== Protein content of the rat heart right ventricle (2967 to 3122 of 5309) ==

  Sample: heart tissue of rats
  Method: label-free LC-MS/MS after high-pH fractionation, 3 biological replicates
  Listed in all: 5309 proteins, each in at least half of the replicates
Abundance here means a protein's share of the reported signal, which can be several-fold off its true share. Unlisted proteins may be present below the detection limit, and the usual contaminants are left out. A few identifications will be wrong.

gene	protein name	abundance (ppm)	seen in
Rbbp6	retinoblastoma binding protein 6	11	2/3
Prkdc	protein kinase, DNA activated, catalytic polypeptide	11	3/3
Babam1	BRISC and BRCA1-A complex member 1	11	3/3
Stam	signal transducing adaptor molecule (SH3 domain and ITAM motif) 1	11	3/3
Setd3	Actin-histidine N-methyltransferase	11	3/3
Rbm38	RNA binding motif protein 38	11	3/3
Smpd4	sphingomyelin phosphodiesterase 4, neutral membrane	10	3/3
Denr	density-regulated protein	10	3/3
Tapt1	transmembrane anterior posterior transformation 1	10	3/3
Gaa	glucosidase, alpha, acid	10	3/3
Mcu	mitochondrial calcium uniporter	10	3/3
Ptpn23	protein tyrosine phosphatase, non-receptor type 23	10	3/3
Adcy6	adenylate cyclase 6	10	3/3
Rheb	GTP-binding protein Rheb	10	3/3
Enpp1	ectonucleotide pyrophosphatase/phosphodiesterase 1	10	3/3
Hscb	HscB mitochondrial iron-sulfur cluster co-chaperone	10	3/3
Kcmf1	potassium channel modulatory factor 1	10	3/3
Tcof1	Treacher Collins-Franceschetti syndrome 1	10	3/3
Prpf40a	PRP40 pre-mRNA processing factor 40 homolog A (S. cerevisiae)	10	3/3
Tmem201	transmembrane protein 201	10	3/3
Ufsp2	Ufm1-specific protease 2	10	3/3
Pik3cb	phosphatidylinositol-4,5-bisphosphate 3-kinase, catalytic subunit beta	10	3/3
Dek	Protein DEK	10	3/3
Lgals3bp	lectin, galactoside-binding, soluble, 3 binding protein	10	3/3
Exoc7	exocyst complex component 7	10	3/3
Vwf	von Willebrand factor	10	3/3
Rab4a	Ras-related protein Rab-4A	10	3/3
Fryl	FRY-like	10	3/3
Nup54	Nuclear pore complex protein Nup54	10	3/3
Ankrd17	ankyrin repeat domain 17	10	3/3
Rbpms2	RNA binding protein, mRNA processing factor 2	10	3/3
Eif1ax	eukaryotic translation initiation factor 1A, X-linked	10	3/3
Pdp2	[Pyruvate dehydrogenase [acetyl-transferring]]-phosphatase 2, mitochondrial	10	3/3
Chmp3	Charged multivesicular body protein 3	10	3/3
Appl2	DCC-interacting protein 13-beta	10	3/3
Wasf2	WAS protein family, member 2	10	3/3
Csnk2a2	casein kinase 2, alpha prime polypeptide	10	3/3
Pde2a	phosphodiesterase 2A, cGMP-stimulated	10	3/3
Vat1l	vesicle amine transport 1-like	10	3/3
Npc2	Niemann-Pick disease, type C2	10	3/3
Ptpn1	Tyrosine-protein phosphatase non-receptor type 1	10	3/3
ENSRNOG00000045730	profilin-2-like	10	3/3
Pck2	phosphoenolpyruvate carboxykinase 2 (mitochondrial)	10	3/3
Gucy1b1	Guanylate cyclase soluble subunit beta-1	10	3/3
Dscr3	Down syndrome critical region gene 3	10	3/3
Rbbp9	retinoblastoma binding protein 9	10	3/3
Prkcd	protein kinase C, delta	10	3/3
Pkn2	protein kinase N2	10	3/3
Vps4a	vacuolar protein sorting 4 homolog A (S. cerevisiae)	10	3/3
Fbln2	fibulin 2	10	3/3
Washc2c	family with sequence similarity 21, member C	10	3/3
Ensa	Alpha-endosulfine	10	3/3
Nop58	Nucleolar protein 58	10	3/3
Magi3	membrane associated guanylate kinase, WW and PDZ domain containing 3	10	3/3
Hexb	hexosaminidase B	10	3/3
Clic2	Chloride intracellular channel protein 2	10	3/3
Mark2	MAP/microtubule affinity-regulating kinase 2	10	3/3
Rnf31	ring finger protein 31	10	3/3
Golm1	golgi membrane protein 1	10	3/3
Srsf5	serine/arginine-rich splicing factor 5	10	3/3
Samhd1	SAM domain and HD domain, 1	10	3/3
Ubqln4	ubiquilin 4	10	3/3
Nucks1	nuclear casein kinase and cyclin-dependent kinase substrate 1	10	3/3
Dock9	dedicator of cytokinesis 9	9.9	3/3
Dnajc10	DnaJ homolog subfamily C member 10	9.9	3/3
Top3b	topoisomerase (DNA) III beta	9.9	3/3
Slc25a24	solute carrier family 25 (mitochondrial carrier, phosphate carrier), member 24	9.9	3/3
Eloa	transcription elongation factor B (SIII), polypeptide 3	9.9	3/3
Gypc	Glycophorin-C	9.9	3/3
Afap1l2	actin filament associated protein 1-like 2	9.9	3/3
Coq8b	Atypical kinase COQ8B, mitochondrial	9.9	3/3
Nudt15	nudix (nucleoside diphosphate linked moiety X)-type motif 15	9.9	3/3
Dis3l2	DIS3-like 3-5 exoribonuclease 2	9.9	3/3
Pkn1	Serine/threonine-protein kinase N1	9.9	3/3
Gba	glucosidase, beta, acid	9.9	3/3
Rilpl1	Rab interacting lysosomal protein-like 1	9.8	3/3
Abhd18	hypothetical protein LOC499602	9.8	3/3
Gp5	platelet glycoprotein V-like	9.8	3/3
Zng1	Zinc-regulated GTPase metalloprotein activator 1	9.8	3/3
Lamtor5	late endosomal/lysosomal adaptor, MAPK and MTOR activator 5	9.8	3/3
Crybg3	beta-gamma crystallin domain containing 3	9.8	3/3
Mcfd2	multiple coagulation factor deficiency 2	9.8	3/3
Rps6kb1	ribosomal protein S6 kinase, polypeptide 1	9.8	3/3
Tp53rk	TP53 regulating kinase	9.8	3/3
Thtpa	thiamine triphosphatase	9.8	3/3
Dpy30	dpy-30 homolog (C. elegans)	9.8	3/3
Prrc1	proline-rich coiled-coil 1	9.7	3/3
Nelfb	negative elongation factor complex member B	9.7	3/3
Usp13	ubiquitin specific peptidase 13	9.7	3/3
Hsd17b11	Estradiol 17-beta-dehydrogenase 11	9.7	3/3
Ap2s1	adaptor-related protein complex 2, sigma 1 subunit	9.6	3/3
Fastkd2	FAST kinase domains 2	9.6	3/3
Tbc1d15	TBC1 domain family, member 15	9.6	3/3
Trim32	tripartite motif-containing 32	9.6	3/3
Arl1	ADP-ribosylation factor-like 1	9.6	3/3
Synj1	Synaptojanin-1	9.6	3/3
Hspa13	heat shock protein 70 family, member 13	9.5	3/3
Alox15	Polyunsaturated fatty acid lipoxygenase ALOX15	9.5	3/3
Tprg1l	tumor protein p63 regulated 1-like	9.5	3/3
Larp1	La ribonucleoprotein domain family, member 1	9.5	3/3
Adcy5	adenylate cyclase 5	9.5	3/3
Zbtb20	zinc finger and BTB domain containing 20	9.5	3/3
Adi1	Acireductone dioxygenase	9.5	3/3
Dbn1	drebrin 1	9.5	3/3
Nasp	Nuclear autoantigenic sperm protein	9.5	3/3
Tsnax	Translin-associated protein X	9.5	3/3
Enoph1	Enolase-phosphatase E1	9.5	3/3
Nmnat3	nicotinamide nucleotide adenylyltransferase 3	9.5	3/3
Coro6	Coronin-6	9.5	3/3
Lrrc57	Leucine-rich repeat-containing protein 57	9.5	3/3
Eri3	ERI1 exoribonuclease family member 3	9.5	3/3
Pcyox1l	prenylcysteine oxidase 1 like	9.5	3/3
Ddx46	DEAD (Asp-Glu-Ala-Asp) box polypeptide 46	9.5	3/3
Fam173a	family with sequence similarity 173, member A	9.4	3/3
Acot1	acyl-CoA thioesterase 1	9.4	3/3
Myh14	myosin, heavy chain 14, non-muscle	9.4	2/3
Pef1	Peflin	9.4	3/3
Hdac2	histone deacetylase 2	9.4	3/3
H2az1	Histone H2A.Z	9.4	3/3
Ppih	peptidylprolyl isomerase H (cyclophilin H)	9.4	3/3
Efnb3	ephrin B3	9.3	3/3
Yap1	yes-associated protein 1	9.3	3/3
Cog2	component of oligomeric golgi complex 2	9.3	3/3
Hdhd3	haloacid dehalogenase-like hydrolase domain containing 3	9.3	3/3
Rela	v-rel avian reticuloendotheliosis viral oncogene homolog A	9.3	3/3
Ddx58	DEAD (Asp-Glu-Ala-Asp) box polypeptide 58	9.3	3/3
Csk	Tyrosine-protein kinase CSK	9.3	3/3
Vldlr	very low density lipoprotein receptor	9.3	3/3
Rbm3	RNA binding motif (RNP1, RRM) protein 3	9.2	3/3
Cab39l	calcium binding protein 39-like	9.2	3/3
Rprd1b	regulation of nuclear pre-mRNA domain containing 1B	9.2	3/3
Scn5a	sodium channel, voltage-gated, type V, alpha subunit	9.2	3/3
Trappc12	trafficking protein particle complex 12	9.2	3/3
RGD1565536	similar to hypothetical protein	9.2	3/3
Dgkz	Diacylglycerol kinase zeta	9.2	3/3
Rexo2	Oligoribonuclease, mitochondrial	9.2	3/3
Rmdn3	Regulator of microtubule dynamics protein 3	9.2	3/3
Serpina10	Protein Z-dependent protease inhibitor	9.2	3/3
Colec12	Collectin-12	9.2	3/3
Bag1	BCL2-associated athanogene	9.2	3/3
Fam175b	family with sequence similarity 175, member B	9.1	3/3
Magoh	mago-nashi homolog, proliferation-associated (Drosophila)	9.1	3/3
Rap1gap2	RAP1 GTPase activating protein 2	9.1	3/3
Strip1	striatin interacting protein 1	9.1	3/3
Emc2	ER membrane protein complex subunit 2	9.1	3/3
Ube2h	ubiquitin-conjugating enzyme E2H	9.1	3/3
Tmem33	transmembrane protein 33	9.1	3/3
Rcn3	Reticulocalbin-3	9.1	3/3
Alkbh3	Alpha-ketoglutarate-dependent dioxygenase alkB homolog 3	9.1	3/3
Timm17a	translocase of inner mitochondrial membrane 17 homolog A (yeast)	9.1	3/3
Oxld1	oxidoreductase-like domain containing 1	9.1	3/3
Nf1x	nuclear factor I/X (CCAAT-binding transcription factor)	9.1	3/3
Eif2b5	Translation initiation factor eIF2B subunit epsilon	9.1	3/3
Ppp3cc	protein phosphatase 3, catalytic subunit, gamma isoform	9.1	3/3
Ppp1cc	Serine/threonine-protein phosphatase PP1-gamma catalytic subunit	9	3/3
ENSRNOG00000048902	influenza virus NS1A binding protein	9	3/3